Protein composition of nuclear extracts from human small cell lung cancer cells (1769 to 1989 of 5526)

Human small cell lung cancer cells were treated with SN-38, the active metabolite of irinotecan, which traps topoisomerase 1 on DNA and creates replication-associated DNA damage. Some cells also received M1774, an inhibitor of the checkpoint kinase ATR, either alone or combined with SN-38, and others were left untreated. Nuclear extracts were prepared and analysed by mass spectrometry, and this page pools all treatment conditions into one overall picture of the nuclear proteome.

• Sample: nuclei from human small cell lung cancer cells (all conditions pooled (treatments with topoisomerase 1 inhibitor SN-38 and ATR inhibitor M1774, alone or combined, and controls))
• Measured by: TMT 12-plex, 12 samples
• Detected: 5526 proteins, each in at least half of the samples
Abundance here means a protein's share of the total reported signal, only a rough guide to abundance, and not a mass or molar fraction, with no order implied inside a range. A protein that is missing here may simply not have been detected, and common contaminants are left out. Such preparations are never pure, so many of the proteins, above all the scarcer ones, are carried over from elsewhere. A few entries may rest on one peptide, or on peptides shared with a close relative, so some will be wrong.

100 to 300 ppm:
Insulinoma-associated protein 1 (INSM1) [Q01101]: known location: nucleus; Leucine-rich repeat and WD repeat-containing protein 1 (LRWD1) [Q9UFC0]: known location: nucleus and chromosome; Raftlin (RFTN1) [Q14699]: known location: cell membrane and cytoplasm; Pachytene checkpoint protein 2 homolog (TRIP13) [Q15645].

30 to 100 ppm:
ATP-binding cassette sub-family F member 3 (ABCF3) [Q9NUQ8]; Lysophosphatidylserine lipase ABHD12 (ABHD12) [Q8N2K0]: known location: endoplasmic reticulum; Peroxisomal acyl-coenzyme A oxidase 1 (ACOX1) [Q15067]: known location: peroxisome; Alpha-actinin-1 (ACTN1) [P12814]: known location: cytoplasm and cytoskeleton; Activator of 90 kDa heat shock protein ATPase homolog 1 (AHSA1) [O95433]: known location: cytoplasm and cytosol; A-kinase anchor protein 12 (AKAP12) [Q02952]: known location: cytoplasm and cell cortex; A-kinase anchor protein 8-like (AKAP8L) [Q9ULX6]: known location: nucleus and pml body; Rho guanine nucleotide exchange factor 1 (ARHGEF1) [Q92888]: known location: cytoplasm and membrane; Actin-related protein 2/3 complex subunit 3 (ARPC3) [O15145]: known location: cytoplasm and cytoskeleton; Outer mitochondrial transmembrane helix translocase (ATAD1) [Q8NBU5]: known location: mitochondrion and peroxisome; Atlastin-1 (ATL1) [Q8WXF7]: known location: endoplasmic reticulum and Golgi; ATPase inhibitor, mitochondrial (ATP5IF1) [Q9UII2]: known location: mitochondrion; V-type proton ATPase subunit D (ATP6V1D) [Q9Y5K8]: known location: membrane and cytoplasmic vesicle; BAG family molecular chaperone regulator 2 (BAG2) [O95816]; Calumenin (CALU) [O43852]: known location: endoplasmic reticulum and Golgi; F-actin-capping protein subunit alpha-2 (CAPZA2) [P47755]; Probable cysteine--tRNA ligase, mitochondrial (CARS2) [Q9HA77]: known location: mitochondrion.
Coiled-coil domain-containing protein 6 (CCDC6) [Q16204]: known location: cytoplasm and cytoskeleton; Cell division cycle-associated 7-like protein (CDCA7L) [Q96GN5]: known location: cytoplasm and nucleus; Cyclin-dependent kinase 4 (CDK4) [P11802]: known location: cytoplasm and nucleus; CDK5 regulatory subunit-associated protein 3 (CDK5RAP3) [Q96JB5]: known location: endoplasmic reticulum and cytoplasm; Chromatin assembly factor 1 subunit A (CHAF1A) [Q13111]: known location: nucleus; Charged multivesicular body protein 1b (CHMP1B) [Q7LBR1]: known location: cytoplasm and cytosol; Charged multivesicular body protein 4b (CHMP4B) [Q9H444]: known location: cytoplasm and cytosol; CDGSH iron-sulfur domain-containing protein 1 (CISD1) [Q9NZ45]: known location: mitochondrion; Clathrin light chain B (CLTB) [P09497]: known location: cytoplasmic vesicle membrane and membrane; Carboxypeptidase D (CPD) [O75976]: known location: cell membrane; Cleavage and polyadenylation specificity factor subunit 4 (CPSF4) [O95639]: known location: nucleus; CREB-binding protein (CREBBP) [Q92793]: known location: cytoplasm and nucleus; Quinone oxidoreductase (CRYZ) [Q08257]: known location: cytoplasm; Casein kinase II subunit beta (CSNK2B) [P67870]: known location: nucleus; Catenin delta-1 (CTNND1) [O60716]: known location: cell junction and adherens junction; Homeobox protein cut-like 1 (CUX1) [P39880]: known location: nucleus; CXXC-type zinc finger protein 1 (CXXC1) [Q9P0U4]: known location: nucleus.
Death domain-associated protein 6 (DAXX) [Q9UER7]: known location: cytoplasm and nucleus; DDB1- and CUL4-associated factor 7 (DCAF7) [P61962]: known location: cytoplasm and nucleus; Probable ATP-dependent RNA helicase DDX41 (DDX41) [Q9UJV9]: known location: nucleus and cytoplasm; Probable ATP-dependent RNA helicase DDX56 (DDX56) [Q9NY93]: known location: nucleus and nucleolus; Dehydrogenase/reductase SDR family member 7 (DHRS7) [Q9Y394]: known location: endoplasmic reticulum; Protein dpy-30 homolog (DPY30) [Q9C005]: known location: nucleus and Golgi; Thymidylate kinase (DTYMK) [P23919]; Dynein light chain roadblock-type 1 (DYNLRB1) [Q9NP97]: known location: cytoplasm and cytoskeleton; EF-hand domain-containing protein D2 (EFHD2) [Q96C19]: known location: membrane raft; Eukaryotic translation initiation factor 3 subunit G (EIF3G) [O75821]: known location: cytoplasm and nucleus; Eukaryotic translation initiation factor 3 subunit I (EIF3I) [Q13347]: known location: cytoplasm; General transcription and DNA repair factor IIH helicase/translocase subunit XPB (ERCC3) [P19447]: known location: nucleus; Glutamate-rich protein 5 (ERICH5) [Q6P6B1]; RNA-binding protein EWS (EWSR1) [Q01844]: known location: nucleus and cytoplasm; Exocyst complex component 8 (EXOC8) [Q8IYI6]: known location: cytoplasm and perinuclear region; Exosome complex component CSL4 (EXOSC1) [Q9Y3B2]: known location: nucleus and nucleolus; Protein FAM162A (FAM162A) [Q96A26]: known location: mitochondrion.
FAST kinase domain-containing protein 5, mitochondrial (FASTKD5) [Q7L8L6]: known location: mitochondrion; rRNA-processing protein FCF1 homolog (FCF1) [Q9Y324]: known location: nucleus and nucleolus; Mitochondrial fission 1 protein (FIS1) [Q9Y3D6]: known location: mitochondrion and peroxisome; Formin-binding protein 1-like (FNBP1L) [Q5T0N5]: known location: cytoplasm and cytoskeleton; Glucose-6-phosphate 1-dehydrogenase (G6PD) [P11413]: known location: cytoplasm and cytosol; Polypeptide N-acetylgalactosaminyltransferase 2 (GALNT2) [Q10471]: known location: Golgi and secreted; GTP cyclohydrolase 1 (GCH1) [P30793]: known location: cytoplasm and nucleus; Glycine cleavage system H protein, mitochondrial (GCSH) [P23434]: known location: mitochondrion; Gamma-glutamyl hydrolase (GGH) [Q92820]: known location: secreted and extracellular space; Glyoxalase domain-containing protein 4 (GLOD4) [Q9HC38]: known location: mitochondrion; Glutaredoxin-related protein 5, mitochondrial (GLRX5) [Q86SX6]: known location: mitochondrion; Guanine nucleotide-binding protein G(I)/G(S)/G(O) subunit gamma-4 (GNG4) [P50150]: known location: cell membrane; Glucosamine 6-phosphate N-acetyltransferase (GNPNAT1) [Q96EK6]: known location: Golgi and endosome membrane; COP9 signalosome complex subunit 1 (GPS1) [Q13098]: known location: cytoplasm and nucleus; Alanine aminotransferase 2 (GPT2) [Q8TD30]; Glutamate receptor-interacting protein 1 (GRIP1) [Q9Y3R0]: known location: cytoplasmic vesicle and perikaryon; Glutathione synthetase (GSS) [P48637].
Transcription initiation factor IIE subunit beta (GTF2E2) [P29084]: known location: nucleus; General transcription factor IIF subunit 1 (GTF2F1) [P35269]: known location: nucleus; Very-long-chain (3R)-3-hydroxyacyl-CoA dehydratase 3 (HACD3) [Q9P035]: known location: endoplasmic reticulum; Histone acetyltransferase type B catalytic subunit (HAT1) [O14929]: known location: nucleus and mitochondrion; Haloacid dehalogenase-like hydrolase domain-containing 5 (HDHD5) [Q9BXW7]; High mobility group protein 20A (HMG20A) [Q9NP66]: known location: nucleus; Hydroxymethylglutaryl-CoA synthase, cytoplasmic (HMGCS1) [Q01581]: known location: cytoplasm; Hippocalcin-like protein 1 (HPCAL1) [P37235]: known location: membrane; Histone PARylation factor 1 (HPF1) [Q9NWY4]: known location: chromosome and nucleus; Estradiol 17-beta-dehydrogenase 11 (HSD17B11) [Q8NBQ5]: known location: endoplasmic reticulum and lipid droplet; Hsp70-binding protein 1 (HSPBP1) [Q9NZL4]; Isopentenyl-diphosphate Delta-isomerase 1 (IDI1) [Q13907]: known location: peroxisome; 2-hydroxyacyl-CoA lyase 2 (ILVBL) [A1L0T0]: known location: endoplasmic reticulum; Inner centromere protein (INCENP) [Q9NQS7]: known location: nucleus and chromosome; Interferon regulatory factor 6 (IRF6) [O14896]: known location: nucleus and cytoplasm; Inosine triphosphate pyrophosphatase (ITPA) [Q9BY32]: known location: cytoplasm; Alpha-ketoglutarate dehydrogenase component 4 (KGD4) [P82909]: known location: mitochondrion.
Kinesin-like protein KIF3B (KIF3B) [O15066]: known location: cytoplasm and cytoskeleton; Histone-lysine N-methyltransferase 2B (KMT2B) [Q9UMN6]: known location: nucleus; RNA polymerase-associated protein LEO1 (LEO1) [Q8WVC0]: known location: nucleus; Protein lin-28 homolog B (LIN28B) [Q6ZN17]: known location: nucleus and nucleolus; Acyl-CoA:lysophosphatidylglycerol acyltransferase 1 (LPGAT1) [Q92604]: known location: endoplasmic reticulum; Leucine-rich repeat-containing protein 47 (LRRC47) [Q8N1G4]; Leucine-rich repeat flightless-interacting protein 1 (LRRFIP1) [Q32MZ4]: known location: nucleus and cytoplasm; MAP kinase-activating death domain protein (MADD) [Q8WXG6]: known location: cell membrane and cytoplasm; Mitogen-activated protein kinase 1 (MAPK1) [P28482]: known location: cytoplasm and cytoskeleton; C-Jun-amino-terminal kinase-interacting protein 3 (MAPK8IP3) [Q9UPT6]: known location: cytoplasm and Golgi; Mini-chromosome maintenance complex-binding protein (MCMBP) [Q9BTE3]: known location: nucleus; Mediator of RNA polymerase II transcription subunit 14 (MED14) [O60244]: known location: nucleus; Mediator of RNA polymerase II transcription subunit 22 (MED22) [Q15528]: known location: nucleus; Mediator of RNA polymerase II transcription subunit 4 (MED4) [Q9NPJ6]: known location: nucleus; eEF1A lysine and N-terminal methyltransferase (METTL13) [Q8N6R0]: known location: cytoplasm and nucleus; N(6)-adenosine-methyltransferase catalytic subunit METTL3 (METTL3) [Q86U44]: known location: nucleus and cytoplasm; Protein MIS12 homolog (MIS12) [Q9H081]: known location: chromosome and centromere.
Protein MIX23 (MIX23) [Q4VC31]; Corrinoid adenosyltransferase MMAB (MMAB) [Q96EY8]: known location: mitochondrion; DNA-3-methyladenine glycosylase (MPG) [P29372]: known location: cytoplasm and mitochondrion; Large ribosomal subunit protein uL18m (MRPL18) [Q9H0U6]: known location: mitochondrion; Large ribosomal subunit protein mL38 (MRPL38) [Q96DV4]: known location: mitochondrion; Large ribosomal subunit protein mL40 (MRPL40) [Q9NQ50]: known location: mitochondrion; Large ribosomal subunit protein mL50 (MRPL50) [Q8N5N7]: known location: mitochondrion; Large ribosomal subunit protein mL62 (MRPL58) [Q14197]: known location: mitochondrion; Large ribosomal subunit protein bL9m (MRPL9) [Q9BYD2]: known location: mitochondrion; Small ribosomal subunit protein mS22 (MRPS22) [P82650]: known location: mitochondrion; Ribosome-recycling factor, mitochondrial (MRRF) [Q96E11]: known location: mitochondrion; Myocardin-related transcription factor B (MRTFB) [Q9ULH7]: known location: nucleus; RNA-binding protein Musashi homolog 1 (MSI1) [O43347]: known location: cytoplasm and nucleus; NADH-ubiquinone oxidoreductase chain 2 (MT-ND2) [P03891]: known location: mitochondrion; Translation initiation factor IF-2, mitochondrial (MTIF2) [P46199]: known location: mitochondrion; N-alpha-acetyltransferase 10 (NAA10) [P41227]: known location: cytoplasm and nucleus; NBAS subunit of NRZ tethering complex (NBAS) [A2RRP1]: known location: cytoplasm and endoplasmic reticulum.
Nuclear cap-binding protein subunit 3 (NCBP3) [Q53F19]: known location: nucleus and cytoplasm; NADH dehydrogenase [ubiquinone] 1 alpha subcomplex subunit 13 (NDUFA13) [Q9P0J0]: known location: mitochondrion and nucleus; NADH dehydrogenase [ubiquinone] 1 beta subcomplex subunit 10 (NDUFB10) [O96000]: known location: mitochondrion; NADH dehydrogenase [ubiquinone] iron-sulfur protein 6, mitochondrial (NDUFS6) [O75380]: known location: mitochondrion; NADH dehydrogenase [ubiquinone] iron-sulfur protein 8, mitochondrial (NDUFS8) [O00217]: known location: mitochondrion; Nuclear transcription factor Y subunit beta (NFYB) [P25208]: known location: nucleus; Protein NipSnap homolog 2 (NIPSNAP2) [O75323]: known location: mitochondrion; Nucleolar protein 11 (NOL11) [Q9H8H0]: known location: nucleus and nucleolus; Nuclear respiratory factor 1 (NRF1) [Q16656]: known location: nucleus; Obg-like ATPase 1 (OLA1) [Q9NTK5]: known location: cytoplasm and nucleus; Serine/threonine-protein kinase OSR1 (OXSR1) [O95747]: known location: cytoplasm; Prolyl 4-hydroxylase subunit alpha-1 (P4HA1) [P13674]: known location: endoplasmic reticulum; Alpha-parvin (PARVA) [Q9NVD7]: known location: cell junction and focal adhesion; PAX3- and PAX7-binding protein 1 (PAXBP1) [Q9Y5B6]: known location: nucleus; Proline-, glutamic acid- and leucine-rich protein 1 (PELP1) [Q8IZL8]: known location: nucleus and nucleolus; Phosphoinositide 3-kinase regulatory subunit 4 (PIK3R4) [Q99570]: known location: late endosome and cytoplasmic vesicle; Plastin-1 (PLS1) [Q14651]: known location: cytoplasm and cell projection.
Plexin-B2 (PLXNB2) [O15031]: known location: cell membrane; Polyamine-modulated factor 1 (PMF1) [Q6P1K2]: known location: nucleus and chromosome; Protein O-glucosyltransferase 1 (POGLUT1) [Q8NBL1]: known location: endoplasmic reticulum; DNA-directed RNA polymerase I subunit RPA43 (POLR1F) [Q3B726]: known location: nucleus and nucleolus; DNA-directed RNA polymerase I subunit RPA34 (POLR1G) [O15446]: known location: nucleus and nucleolus; Ribonucleases P/MRP protein subunit POP1 (POP1) [Q99575]: known location: nucleus and nucleolus; Peptidyl-prolyl cis-trans isomerase D (PPID) [Q08752]: known location: cytoplasm and nucleus; Peptidyl-prolyl cis-trans isomerase-like 1 (PPIL1) [Q9Y3C6]: known location: nucleus; Peptidylprolyl isomerase domain and WD repeat-containing protein 1 (PPWD1) [Q96BP3]: known location: nucleus; DNA primase large subunit (PRIM2) [P49643]; cAMP-dependent protein kinase catalytic subunit beta (PRKACB) [P22694]: known location: cytoplasm and cell membrane; Protein kinase C iota type (PRKCI) [P41743]: known location: cytoplasm and membrane; Pre-mRNA-splicing factor 38B (PRPF38B) [Q5VTL8]: known location: nucleus; Proteasome subunit alpha type-2 (PSMA2) [P25787]: known location: cytoplasm and nucleus; Proteasome subunit alpha type-3 (PSMA3) [P25788]: known location: cytoplasm and nucleus; Proteasome subunit beta type-4 (PSMB4) [P28070]: known location: cytoplasm and nucleus; Putative peptidyl-tRNA hydrolase PTRHD1 (PTRHD1) [Q6GMV3].
Glutamine--tRNA ligase (QARS1) [P47897]: known location: cytoplasm and cytosol; KH domain-containing RNA-binding protein QKI (QKI) [Q96PU8]: known location: nucleus and cytoplasm; Sulfhydryl oxidase 2 (QSOX2) [Q6ZRP7]: known location: membrane and secreted; Ras-related protein Rab-12 (RAB12) [Q6IQ22]: known location: recycling endosome membrane and lysosome; Ras-related protein Rab-35 (RAB35) [Q15286]: known location: cell membrane and membrane; Ras-related protein Rab-5C (RAB5C) [P51148]: known location: cell membrane and early endosome membrane; Ras-related protein Rab-6B (RAB6B) [Q9NRW1]: known location: Golgi and endoplasmic reticulum; UV excision repair protein RAD23 homolog B (RAD23B) [P54727]: known location: nucleus and cytoplasm; Ankycorbin (RAI14) [Q9P0K7]: known location: cytoplasm and cytoskeleton; RNA exonuclease 4 (REXO4) [Q9GZR2]: known location: nucleus and nucleolus; Rho-related GTP-binding protein RhoG (RHOG) [P84095]: known location: cell membrane; Ribosomal oxygenase 1 (RIOX1) [Q9H6W3]: known location: nucleus and nucleolus; Large ribosomal subunit protein uL15 (RPL27A) [P46776]: known location: cytoplasm; Small ribosomal subunit protein eS25 (RPS25) [P62851]: known location: cytoplasm; RRP15-like protein (RRP15) [Q9Y3B9]; RNA 3'-terminal phosphate cyclase (RTCA) [O00442]: known location: nucleus and nucleoplasm; Deoxynucleoside triphosphate triphosphohydrolase SAMHD1 (SAMHD1) [Q9Y3Z3]: known location: nucleus and chromosome.
SAP30-binding protein (SAP30BP) [Q9UHR5]: known location: nucleus; NAD(+) hydrolase SARM1 (SARM1) [Q6SZW1]: known location: cytoplasm and cell projection; SR-related and CTD-associated factor 4 (SCAF4) [O95104]: known location: nucleus; Secretogranin-3 (SCG3) [Q8WXD2]: known location: cytoplasmic vesicle and secretory vesicle; Secernin-1 (SCRN1) [Q12765]: known location: cytoplasm; Protein transport protein Sec23A (SEC23A) [Q15436]: known location: cytoplasmic vesicle and copii-coated vesicle membrane; E3 ubiquitin-protein ligase SHPRH (SHPRH) [Q149N8]; U1 small nuclear ribonucleoprotein C (SNRPC) [P09234]: known location: nucleus; Serine palmitoyltransferase 1 (SPTLC1) [O15269]: known location: endoplasmic reticulum; SRSF protein kinase 1 (SRPK1) [Q96SB4]: known location: cytoplasm and nucleus; Dolichyl-diphosphooligosaccharide--protein glycosyltransferase subunit STT3B (STT3B) [Q8TCJ2]: known location: endoplasmic reticulum; Syntaxin-binding protein 1 (STXBP1) [P61764]: known location: cytoplasm and cytosol; Tyrosine-protein kinase SYK (SYK) [P43405]: known location: cell membrane and cytoplasm; Translational activator of cytochrome c oxidase 1 (TACO1) [Q9BSH4]: known location: mitochondrion; Transcriptional adapter 3 (TADA3) [O75528]: known location: nucleus; Transcription initiation factor TFIID subunit 1 (TAF1) [P21675]: known location: nucleus; Transcription initiation factor TFIID subunit 5 (TAF5) [Q15542]: known location: nucleus.
Tubulin-specific chaperone A (TBCA) [O75347]: known location: cytoplasm and cytoskeleton; FAST kinase domain-containing protein 4 (TBRG4) [Q969Z0]: known location: mitochondrion; Transcription elongation factor A protein-like 4 (TCEAL4) [Q96EI5]: known location: nucleus; Telomeric repeat-binding factor 2 (TERF2) [Q15554]: known location: nucleus and chromosome; THO complex subunit 7 (THOC7) [Q6I9Y2]: known location: cytoplasm and nucleus; Thymidine kinase, cytosolic (TK1) [P04183]: known location: cytoplasm; Transmembrane 9 superfamily member 2 (TM9SF2) [Q99805]: known location: endosome membrane and Golgi; Transmembrane protein 214 (TMEM214) [Q6NUQ4]: known location: endoplasmic reticulum; Tropomodulin-2 (TMOD2) [Q9NZR1]: known location: cytoplasm and cytoskeleton; Protein disulfide-isomerase TMX3 (TMX3) [Q96JJ7]: known location: endoplasmic reticulum; Tumor protein p53-inducible protein 11 (TP53I11) [O14683]: known location: membrane; Multifunctional methyltransferase subunit TRM112-like protein (TRMT112) [Q9UI30]: known location: nucleus and nucleoplasm; Thioredoxin (TXN) [P10599]: known location: nucleus and cytoplasm; Ubiquitin-like modifier-activating enzyme 5 (UBA5) [Q9GZZ9]: known location: cytoplasm and nucleus; Ubiquitin-conjugating enzyme E2 L3 (UBE2L3) [P68036]: known location: nucleus and cytoplasm; BRCA1-A complex subunit RAP80 (UIMC1) [Q96RL1]: known location: nucleus; Upstream stimulatory factor 1 (USF1) [P22415]: known location: nucleus.
Ubiquitin carboxyl-terminal hydrolase 10 (USP10) [Q14694]: known location: cytoplasm and nucleus; Vasodilator-stimulated phosphoprotein (VASP) [P50552]: known location: cytoplasm and cytoskeleton; Vascular endothelial zinc finger 1 (VEZF1) [Q14119]: known location: nucleus; Vacuolar protein sorting-associated protein 4B (VPS4B) [O75351]: known location: late endosome membrane; WD repeat-containing protein 18 (WDR18) [Q9BV38]: known location: nucleus and nucleolus; Solute carrier family 53 member 1 (XPR1) [Q9UBH6]: known location: cell membrane; 5'-3' exoribonuclease 1 (XRN1) [Q8IZH2]: known location: cytoplasm; Zinc finger CCCH domain-containing protein 13 (ZC3H13) [Q5T200]: known location: nucleus and nucleoplasm; Zinc finger CCCH domain-containing protein 4 (ZC3H4) [Q9UPT8]: known location: chromosome; CAAX prenyl protease 1 homolog (ZMPSTE24) [O75844]: known location: endoplasmic reticulum and nucleus; Zinc finger protein 318 (ZNF318) [Q5VUA4]: known location: nucleus; Zinc finger protein 687 (ZNF687) [Q8N1G0]: known location: cytoplasm and nucleus; Zinc finger protein 732 (ZNF732) [B4DXR9]: known location: nucleus.